# SLC25A1, Solute carrier family 25 member 1, Sus scrofa [A0A5G2QHR5]

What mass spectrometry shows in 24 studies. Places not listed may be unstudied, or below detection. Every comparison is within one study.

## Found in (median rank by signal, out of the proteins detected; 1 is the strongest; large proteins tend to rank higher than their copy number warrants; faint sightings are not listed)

breast: no. 220 of 2200 (1 study)
duodenum: no. 390 of 3500 (1 study)
kidney: no. 380 of 3300 (1 study)
sperm: no. 320 of 1500 (2 studies, 270 to 360)
liver: no. 520 of 3700 (2 studies, 390 to 650)
cecum: no. 550 of 3500 (1 study)
proximal colon: no. 570 of 3500 (1 study)
pancreas: no. 760 of 6000 (1 study)
sperm: no. 480 of 1700 (1 study)
stomach pylorus: no. 680 of 3000 (1 study)
distal colon: no. 770 of 3200 (1 study)
ileum: no. 890 of 3300 (1 study)
jejunum: no. 930 of 3500 (1 study)
anterior pituitary cells: no. 1300 of 6400 (1 study)
pancreatic ductal organoids: no. 1500 of 8300 (1 study)
lung: no. 1300 of 4600 (1 study)
endometrium: no. 1400 of 5100 (1 study)
lung: no. 1600 of 6100 (1 study)
glomerulus: no. 770 of 1400 (1 study)
IPEC-J2 cells (Sus scrofa with Salmonella enterica): no. 950 of 2100 (1 study)
granulosa cells: no. 1400 of 3700 (2 studies, 770 to 2000)
IPEC-J2 cells: no. 1100 of 2000 (1 study)
artery: no. 1200 of 2100 (1 study)
caudate nucleus: no. 1800 of 5100 (1 study)
right atrium: no. 1900 of 5200 (1 study)
left atrium: no. 2100 of 5200 (1 study)
right ventricle: no. 2200 of 5000 (1 study)
heart: no. 1600 of 2400 (1 study)
stomach fundus: no. 1700 of 2400 (1 study)
left ventricle: no. 2700 of 5000 (1 study)
heart left ventricle: no. 2300 of 3500 (1 study)
longissimus dorsi muscle: no. 2700 of 5100 (1 study)
cerebral cortex: no. 2600 of 4600 (1 study)

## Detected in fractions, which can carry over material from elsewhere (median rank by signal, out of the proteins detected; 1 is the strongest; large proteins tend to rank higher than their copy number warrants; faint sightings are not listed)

breast, decellularized extracellular matrix: no. 360 of 1300 (1 study)
liver, microsomes: no. 520 of 1800 (1 study)

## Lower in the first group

longissimus dorsi muscle of small-body Lijiang pigs; 6 months vs 0 months old, small-body Lijiang pigs: 3× (n=3)
longissimus dorsi muscle of small-body Lijiang pigs vs longissimus dorsi muscle of large-body Lijiang pigs; small-body vs large-body Lijiang pigs at 6 months: 3.6× (n=3)